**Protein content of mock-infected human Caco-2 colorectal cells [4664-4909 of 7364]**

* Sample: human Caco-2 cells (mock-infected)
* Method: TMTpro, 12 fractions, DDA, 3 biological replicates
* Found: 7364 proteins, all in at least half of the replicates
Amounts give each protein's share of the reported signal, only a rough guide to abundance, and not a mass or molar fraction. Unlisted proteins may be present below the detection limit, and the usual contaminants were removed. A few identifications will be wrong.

| Symbol | Protein id | Name | Abundance (ppm) |
| --- | --- | --- | --- |
| P2RX4 | Q99571 | P2X purinoceptor 4 | 11 |
| GPALPP1 | Q8IXQ4 | GPALPP motifs-containing protein 1 | 11 |
| PTGS2 | P35354 | Prostaglandin G/H synthase 2 | 11 |
| TACO1 | Q9BSH4 | Translational activator of cytochrome c oxidase 1 | 11 |
| CHML | P26374 | Rab proteins geranylgeranyltransferase component A 2 | 11 |
| DUS3L | Q96G46 | tRNA-dihydrouridine(47) synthase [NAD(P)(+)]-like | 11 |
| IFIT5 | Q13325 | Interferon-induced protein with tetratricopeptide repeats 5 | 11 |
| BET1L | Q9NYM9 | BET1-like protein | 11 |
| TASOR2 | Q5VWN6 | Protein TASOR 2 | 11 |
| ZBED1 | O96006 | E3 SUMO-protein ligase ZBED1 | 11 |
| TRIM21 | P19474 | E3 ubiquitin-protein ligase TRIM21 | 11 |
| PI4K2B | Q8TCG2 | Phosphatidylinositol 4-kinase type 2-beta | 11 |
| UNC13D | Q70J99 | Protein unc-13 homolog D | 11 |
| KMT2D | O14686 | Histone-lysine N-methyltransferase 2D | 11 |
| EGLN1 | Q9GZT9 | Egl nine homolog 1 | 11 |
| ELF1 | P32519 | ETS-related transcription factor Elf-1 | 11 |
| ZFP36L2 | P47974 | mRNA decay activator protein ZFP36L2 | 11 |
| CBLL1 | Q75N03 | E3 ubiquitin-protein ligase Hakai | 11 |
| ARIH2 | O95376 | E3 ubiquitin-protein ligase ARIH2 | 11 |
| N4BP1 | O75113 | NEDD4-binding protein 1 | 11 |
| GNAI1 | P63096 | Guanine nucleotide-binding protein G(i) subunit alpha-1 | 11 |
| TIMM8B | Q9Y5J9 | Mitochondrial import inner membrane translocase subunit Tim8 B | 11 |
| CLP1 | Q92989 | Polyribonucleotide 5'-hydroxyl-kinase Clp1 | 11 |
| FCGRT | P55899 | IgG receptor FcRn large subunit p51 | 11 |
| RFT1 | Q96AA3 | Man(5)GlcNAc(2)-PP-dolichol translocation protein RFT1 | 11 |
| MAPRE2 | Q15555 | Microtubule-associated protein RP/EB family member 2 | 11 |
| BAD | Q92934 | Bcl2-associated agonist of cell death | 11 |
| IFIH1 | Q9BYX4 | Interferon-induced helicase C domain-containing protein 1 | 11 |
| ZC3H8 | Q8N5P1 | Zinc finger CCCH domain-containing protein 8 | 11 |
| GTPBP3 | Q969Y2 | 5-taurinomethyluridine-[tRNA] synthase subunit GTPB3, mitochondrial | 11 |
| RPF1 | Q9H9Y2 | Ribosome production factor 1 | 11 |
| ABCC5 | O15440 | ATP-binding cassette sub-family C member 5 | 11 |
| THAP11 | Q96EK4 | THAP domain-containing protein 11 | 11 |
| NUDT15 | Q9NV35 | Nucleotide triphosphate diphosphatase NUDT15 | 11 |
| HMGCS2 | P54868 | Hydroxymethylglutaryl-CoA synthase, mitochondrial | 11 |
| NAB2 | Q15742 | NGFI-A-binding protein 2 | 11 |
| PIP4K2B | P78356 | Phosphatidylinositol 5-phosphate 4-kinase type-2 beta | 11 |
| MAU2 | Q9Y6X3 | MAU2 chromatid cohesion factor homolog | 11 |
| AIDA | Q96BJ3 | Axin interactor, dorsalization-associated protein | 11 |
| NCOA3 | Q9Y6Q9 | Nuclear receptor coactivator 3 | 11 |
| PIP4P1 | Q86T03 | Type 1 phosphatidylinositol 4,5-bisphosphate 4-phosphatase | 11 |
| DPH6 | Q7L8W6 | Diphthine--ammonia ligase | 11 |
| METTL9 | Q9H1A3 | Protein-L-histidine N-pros-methyltransferase | 11 |
| GALC | P54803 | Galactocerebrosidase | 11 |
| TEAD1 | P28347 | Transcriptional enhancer factor TEF-1 | 11 |
| CLSTN1 | O94985 | Calsyntenin-1 | 11 |
| TIMM22 | Q9Y584 | Mitochondrial import inner membrane translocase subunit Tim22 | 11 |
| SLAIN2 | Q9P270 | SLAIN motif-containing protein 2 | 11 |
| CREB1 | P16220 | Cyclic AMP-responsive element-binding protein 1 | 11 |
| SLC25A46 | Q96AG3 | Mitochondrial outer membrane protein SLC25A46 | 11 |
| ARHGAP32 | A7KAX9 | Rho GTPase-activating protein 32 | 11 |
| MOCS1 | Q9NZB8 | Molybdenum cofactor biosynthesis protein 1 | 11 |
| PTPN2 | P17706 | Tyrosine-protein phosphatase non-receptor type 2 | 11 |
| STBD1 | O95210 | Starch-binding domain-containing protein 1 | 11 |
| USP18 | Q9UMW8 | Ubl carboxyl-terminal hydrolase 18 | 11 |
| VKORC1L1 | Q8N0U8 | Vitamin K epoxide reductase complex subunit 1-like protein 1 | 11 |
| GREB1L | Q9C091 | GREB1-like protein | 11 |
| REL | Q04864 | Proto-oncogene c-Rel | 11 |
| GPX1 | P07203 | Glutathione peroxidase 1 | 11 |
| NUDT12 | Q9BQG2 | NAD-capped RNA hydrolase NUDT12 | 11 |
| MAPKAPK3 | Q16644 | MAP kinase-activated protein kinase 3 | 11 |
| RAB24 | Q969Q5 | Ras-related protein Rab-24 | 11 |
| SMDT1 | Q9H4I9 | Essential MCU regulator, mitochondrial | 11 |
| MSTO1 | Q9BUK6 | Protein misato homolog 1 | 11 |
| FAM111A | Q96PZ2 | Serine protease FAM111A | 11 |
| LRRN4 | Q8WUT4 | Leucine-rich repeat neuronal protein 4 | 11 |
| MPZL1 | O95297 | Myelin protein zero-like protein 1 | 11 |
| ZFHX3 | Q15911 | Zinc finger homeobox protein 3 | 11 |
| PHLDB1 | Q86UU1 | Pleckstrin homology-like domain family B member 1 | 11 |
| HSD17B2 | P37059 | 17-beta-hydroxysteroid dehydrogenase type 2 | 11 |
| BCL10 | O95999 | B-cell lymphoma/leukemia 10 | 11 |
| PIGO | Q8TEQ8 | GPI ethanolamine phosphate transferase 3, catalytic subunit | 11 |
| TRADD | Q15628 | Tumor necrosis factor receptor type 1-associated DEATH domain protein | 11 |
| GPR107 | Q5VW38 | Protein GPR107 | 11 |
| CST3 | P01034 | Cystatin-C | 11 |
| ABCB11 | O95342 | Bile salt export pump | 11 |
| NFAT5 | O94916 | Nuclear factor of activated T-cells 5 | 11 |
| SIPA1L3 | O60292 | Signal-induced proliferation-associated 1-like protein 3 | 11 |
| FAM114A1 | Q8IWE2 | Protein NOXP20 | 11 |
| CTU2 | Q2VPK5 | Cytoplasmic tRNA 2-thiolation protein 2 | 11 |
| ANAPC10 | Q9UM13 | Anaphase-promoting complex subunit 10 | 11 |
| PSMB10 | P40306 | Proteasome subunit beta type-10 | 11 |
| TMEM222 | Q9H0R3 | Transmembrane protein 222 | 11 |
| GATC | O43716 | Glutamyl-tRNA(Gln) amidotransferase subunit C, mitochondrial | 11 |
| LIPT2 | A6NK58 | Octanoyl-[acyl-carrier-protein]:protein N-octanoyltransferase LIPT2, mitochondrial | 11 |
| DERPC | P0CG12 | Decreased expression in renal and prostate cancer protein | 11 |
| CHAF1A | Q13111 | Chromatin assembly factor 1 subunit A | 11 |
| URI1 | O94763 | Unconventional prefoldin RPB5 interactor 1 | 11 |
| IMPDH1 | P20839 | Inosine-5'-monophosphate dehydrogenase 1 | 11 |
| DMXL1 | Q9Y485 | DmX-like protein 1 | 11 |
| PTPRJ | Q12913 | Receptor-type tyrosine-protein phosphatase eta | 11 |
| HLA-DRB1 | P01911 | HLA class II histocompatibility antigen, DRB1 beta chain | 10 |
| BEND3 | Q5T5X7 | BEN domain-containing protein 3 | 10 |
| SRPK2 | P78362 | SRSF protein kinase 2 | 10 |
| TOPBP1 | Q92547 | DNA topoisomerase 2-binding protein 1 | 10 |
| NOL12 | Q9UGY1 | Nucleolar protein 12 | 10 |
| HSPA12A | O43301 | Heat shock 70 kDa protein 12A | 10 |
| JAG1 | P78504 | Protein jagged-1 | 10 |
| TSPAN3 | O60637 | Tetraspanin-3 | 10 |
| GUF1 | Q8N442 | Translation factor GUF1, mitochondrial | 10 |
| GSTA4 | O15217 | Glutathione S-transferase A4 | 10 |
| YIPF6 | Q96EC8 | Protein YIPF6 | 10 |
| USP11 | P51784 | Ubiquitin carboxyl-terminal hydrolase 11 | 10 |
| TMEM230 | Q96A57 | Transmembrane protein 230 | 10 |
| SLC30A5 | Q8TAD4 | Proton-coupled zinc antiporter SLC30A5 | 10 |
| TUBB4A | P04350 | Tubulin beta-4A chain | 10 |
| NCKIPSD | Q9NZQ3 | NCK-interacting protein with SH3 domain | 10 |
| MBP | P02686 | Myelin basic protein | 10 |
| SDC2 | P34741 | Syndecan-2 | 10 |
| ZBTB2 | Q8N680 | Zinc finger and BTB domain-containing protein 2 | 10 |
| ATP2B4 | P23634 | Plasma membrane calcium-transporting ATPase 4 | 10 |
| ITFG1 | Q8TB96 | T-cell immunomodulatory protein | 10 |
| ABCC11 | Q96J66 | ATP-binding cassette sub-family C member 11 | 10 |
| SCML2 | Q9UQR0 | Sex comb on midleg-like protein 2 | 10 |
| RICTOR | Q6R327 | Rapamycin-insensitive companion of mTOR | 10 |
| TMED8 | Q6PL24 | Protein TMED8 | 10 |
| EPB41L3 | Q9Y2J2 | Band 4.1-like protein 3 | 10 |
| TMEM45B | Q96B21 | Transmembrane protein 45B | 10 |
| WWP2 | O00308 | NEDD4-like E3 ubiquitin-protein ligase WWP2 | 10 |
| SLC30A7 | Q8NEW0 | Zinc transporter 7 | 10 |
| ZNF48 | Q96MX3 | Zinc finger protein 48 | 10 |
| ARID4B | Q4LE39 | AT-rich interactive domain-containing protein 4B | 10 |
| MLKL | Q8NB16 | Mixed lineage kinase domain-like protein | 10 |
| BET1 | O15155 | BET1 homolog | 10 |
| FGFR1OP2 | Q9NVK5 | FGFR1 oncogene partner 2 | 10 |
| TJAP1 | Q5JTD0 | Tight junction-associated protein 1 | 10 |
| RANBP10 | Q6VN20 | Ran-binding protein 10 | 10 |
| ZNF574 | Q6ZN55 | Zinc finger protein 574 | 10 |
| TMX4 | Q9H1E5 | Thioredoxin-related transmembrane protein 4 | 10 |
| OTUD6B | Q8N6M0 | Deubiquitinase OTUD6B | 10 |
| KCTD5 | Q9NXV2 | BTB/POZ domain-containing protein KCTD5 | 10 |
| TP53BP2 | Q13625 | Apoptosis-stimulating of p53 protein 2 | 10 |
| METTL15 | A6NJ78 | 12S rRNA N(4)-cytidine methyltransferase METTL15 | 10 |
| ACTR8 | Q9H981 | Actin-related protein 8 | 10 |
| CNOT4 | O95628 | CCR4-NOT transcription complex subunit 4 | 10 |
| C5orf22 | Q49AR2 | UPF0489 protein C5orf22 | 10 |
| GCAT | O75600 | 2-amino-3-ketobutyrate coenzyme A ligase, mitochondrial | 10 |
| SLX9 | Q9NSI2 | Ribosome biogenesis protein SLX9 homolog | 10 |
| GALNT14 | Q96FL9 | Polypeptide N-acetylgalactosaminyltransferase 14 | 10 |
| PLCB1 | Q9NQ66 | 1-phosphatidylinositol 4,5-bisphosphate phosphodiesterase beta-1 | 10 |
| CLASRP | Q8N2M8 | CLK4-associating serine/arginine rich protein | 10 |
| POMP | Q9Y244 | Proteasome maturation protein | 10 |
| SIRT5 | Q9NXA8 | NAD-dependent protein deacylase sirtuin-5, mitochondrial | 10 |
| PRDM2 | Q13029 | PR domain zinc finger protein 2 | 10 |
| ARRDC1 | Q8N5I2 | Arrestin domain-containing protein 1 | 10 |
| AAK1 | Q2M2I8 | AP2-associated protein kinase 1 | 10 |
| ANKZF1 | Q9H8Y5 | tRNA endonuclease ANKZF1 | 10 |
| AP1S2 | P56377 | AP-1 complex subunit sigma-2 | 10 |
| ZNF428 | Q96B54 | Zinc finger protein 428 | 10 |
| LPGAT1 | Q92604 | Acyl-CoA:lysophosphatidylglycerol acyltransferase 1 | 10 |
| ZDHHC17 | Q8IUH5 | Palmitoyltransferase ZDHHC17 | 9.9 |
| TMC4 | Q7Z404 | Voltage-gated chloride channel TMC4 | 9.9 |
| PCDH7 | O60245 | Protocadherin-7 | 9.9 |
| WDR73 | Q6P4I2 | Integrator complex assembly factor WDR73 | 9.9 |
| SUMO3 | P55854 | Small ubiquitin-related modifier 3 | 9.9 |
| ITGB8 | P26012 | Integrin beta-8 | 9.9 |
| TMEM38B | Q9NVV0 | Trimeric intracellular cation channel type B | 9.9 |
| PTGR2 | Q8N8N7 | Prostaglandin reductase 2 | 9.9 |
| RPP25 | Q9BUL9 | Ribonuclease P protein subunit p25 | 9.9 |
| COQ3 | Q9NZJ6 | Ubiquinone biosynthesis O-methyltransferase, mitochondrial | 9.9 |
| RPP40 | O75818 | Ribonuclease P protein subunit p40 | 9.9 |
| TAB2 | Q9NYJ8 | TGF-beta-activated kinase 1 and MAP3K7-binding protein 2 | 9.9 |
| SFXN5 | Q8TD22 | Sideroflexin-5 | 9.9 |
| CCDC117 | Q8IWD4 | Coiled-coil domain-containing protein 117 | 9.9 |
| MTMR2 | Q13614 | Phosphatidylinositol-3,5-bisphosphate 3-phosphatase MTMR2 | 9.9 |
| GABARAPL1 | Q9H0R8 | Gamma-aminobutyric acid receptor-associated protein-like 1 | 9.8 |
| TEAD3 | Q99594 | Transcriptional enhancer factor TEF-5 | 9.8 |
| SGPP1 | Q9BX95 | Sphingosine-1-phosphate phosphatase 1 | 9.8 |
| SIGMAR1 | Q99720 | Sigma non-opioid intracellular receptor 1 | 9.8 |
| FAM169A | Q9Y6X4 | Soluble lamin-associated protein of 75 kDa | 9.8 |
| SMG5 | Q9UPR3 | Nonsense-mediated mRNA decay factor SMG5 | 9.8 |
| PIGW | Q7Z7B1 | Glucosaminyl-phosphatidylinositol-acyltransferase PIGW | 9.8 |
| KAT6A | Q92794 | Histone acetyltransferase KAT6A | 9.8 |
| MTF2 | Q9Y483 | Metal-response element-binding transcription factor 2 | 9.8 |
| MANBA | O00462 | Beta-mannosidase | 9.8 |
| VCPIP1 | Q96JH7 | Deubiquitinating protein VCPIP1 | 9.8 |
| FAT1 | Q14517 | Protocadherin Fat 1 | 9.7 |
| LDLR | P01130 | Low-density lipoprotein receptor | 9.7 |
| AGPAT3 | Q9NRZ7 | 1-acyl-sn-glycerol-3-phosphate acyltransferase gamma | 9.7 |
| NFATC2 | Q13469 | Nuclear factor of activated T-cells, cytoplasmic 2 | 9.7 |
| ATG5 | Q9H1Y0 | Autophagy protein 5 | 9.7 |
| MASTL | Q96GX5 | Serine/threonine-protein kinase greatwall | 9.7 |
| NME3 | Q13232 | Nucleoside diphosphate kinase 3 | 9.7 |
| ZNG1B | Q8IUF1 | Zinc-regulated GTPase metalloprotein activator 1B | 9.7 |
| FAM20B | O75063 | Glycosaminoglycan xylosylkinase | 9.7 |
| TBC1D7 | Q9P0N9 | TBC1 domain family member 7 | 9.7 |
| MRPS24 | Q96EL2 | Small ribosomal subunit protein uS3m | 9.7 |
| RPL36AL | Q969Q0 | Ribosomal protein eL42-like | 9.7 |
| DUSP23 | Q9BVJ7 | Dual specificity protein phosphatase 23 | 9.7 |
| ARHGAP42 | A6NI28 | Rho GTPase-activating protein 42 | 9.7 |
| SDE2 | Q6IQ49 | Splicing regulator SDE2 | 9.7 |
| SRR | Q9GZT4 | Serine racemase | 9.7 |
| RAD51AP1 | Q96B01 | RAD51-associated protein 1 | 9.6 |
| MAN1A1 | P33908 | Mannosyl-oligosaccharide 1,2-alpha-mannosidase IA | 9.6 |
| RAB4B | P61018 | Ras-related protein Rab-4B | 9.6 |
| NAA16 | Q6N069 | N-alpha-acetyltransferase 16, NatA auxiliary subunit | 9.6 |
| FBXL12 | Q9NXK8 | F-box/LRR-repeat protein 12 | 9.6 |
| SLC17A5 | Q9NRA2 | Sialin | 9.6 |
| ABHD6 | Q9BV23 | Monoacylglycerol lipase ABHD6 | 9.6 |
| CUX1 | Q13948 | Protein CASP | 9.6 |
| FBXO7 | Q9Y3I1 | F-box only protein 7 | 9.6 |
| RMND5A | Q9H871 | E3 ubiquitin-protein transferase RMND5A | 9.6 |
| CDCA8 | Q53HL2 | Borealin | 9.6 |
| EPHB4 | P54760 | Ephrin type-B receptor 4 | 9.6 |
| FHIP2A | Q5W0V3 | FHF complex subunit HOOK interacting protein 2A | 9.6 |
| JTB | O76095 | Protein JTB | 9.5 |
| LIN28B | Q6ZN17 | Protein lin-28 homolog B | 9.5 |
| ANXA13 | P27216 | Annexin A13 | 9.5 |
| KDM5A | P29375 | Lysine-specific demethylase 5A | 9.5 |
| MCUR1 | Q96AQ8 | Mitochondrial calcium uniporter regulator 1 | 9.5 |
| CORO2A | Q92828 | Coronin-2A | 9.5 |
| COMMD9 | Q9P000 | COMM domain-containing protein 9 | 9.5 |
| TGFBRAP1 | Q8WUH2 | Transforming growth factor-beta receptor-associated protein 1 | 9.5 |
| ARHGAP27 | Q6ZUM4 | Rho GTPase-activating protein 27 | 9.5 |
| TMEM30B | Q3MIR4 | Cell cycle control protein 50B | 9.5 |
| STAM2 | O75886 | Signal transducing adapter molecule 2 | 9.5 |
| TYSND1 | Q2T9J0 | Peroxisomal leader peptide-processing protease | 9.5 |
| GNB1L | Q9BYB4 | Guanine nucleotide-binding protein subunit beta-like protein 1 | 9.4 |
| AFG2B | Q9BVQ7 | ATPase family gene 2 protein homolog B | 9.4 |
| DPH2 | Q9BQC3 | 2-(3-amino-3-carboxypropyl)histidine synthase subunit 2 | 9.4 |
| TEFM | Q96QE5 | Transcription elongation factor, mitochondrial | 9.4 |
| SEC14L2 | O76054 | SEC14-like protein 2 | 9.4 |
| CDCA3 | Q99618 | Cell division cycle-associated protein 3 | 9.4 |
| SPAG1 | Q07617 | Sperm-associated antigen 1 | 9.4 |
| PRKRIP1 | Q9H875 | PRKR-interacting protein 1 | 9.4 |
| SMAD5 | Q99717 | Mothers against decapentaplegic homolog 5 | 9.4 |
| CAMLG | P49069 | Guided entry of tail-anchored proteins factor CAMLG | 9.4 |
| MZT2B | Q6NZ67 | Mitotic-spindle organizing protein 2B | 9.4 |
| MAPK9 | P45984 | Mitogen-activated protein kinase 9 | 9.4 |
| SIK3 | Q9Y2K2 | Serine/threonine-protein kinase SIK3 | 9.4 |
| ESS2 | Q96DF8 | Splicing factor ESS-2 homolog | 9.4 |
| STEEP1 | Q9H5V9 | STING ER exit protein | 9.4 |
| UPP1 | Q16831 | Uridine phosphorylase 1 | 9.4 |
| PTPMT1 | Q8WUK0 | Phosphatidylglycerophosphatase and protein-tyrosine phosphatase 1 | 9.3 |
| NSUN4 | Q96CB9 | 5-cytosine rRNA methyltransferase NSUN4 | 9.3 |
| SMG9 | Q9H0W8 | Nonsense-mediated mRNA decay factor SMG9 | 9.3 |
| GPRC5B | Q9NZH0 | G-protein coupled receptor family C group 5 member B | 9.3 |
| RGS10 | O43665 | Regulator of G-protein signaling 10 | 9.3 |
| POP7 | O75817 | Ribonuclease P protein subunit p20 | 9.3 |
| SIMC1 | Q8NDZ2 | SUMO-interacting motif-containing protein 1 | 9.3 |
| ASPM | Q8IZT6 | Abnormal spindle-like microcephaly-associated protein | 9.3 |
| PPP3R1 | P63098 | Calcineurin subunit B type 1 | 9.3 |
| CDC42BPA | Q5VT25 | Serine/threonine-protein kinase MRCK alpha | 9.3 |
| LZTFL1 | Q9NQ48 | Leucine zipper transcription factor-like protein 1 | 9.3 |
| ENDOG | Q14249 | Endonuclease G, mitochondrial | 9.3 |
| VANGL1 | Q8TAA9 | Vang-like protein 1 | 9.3 |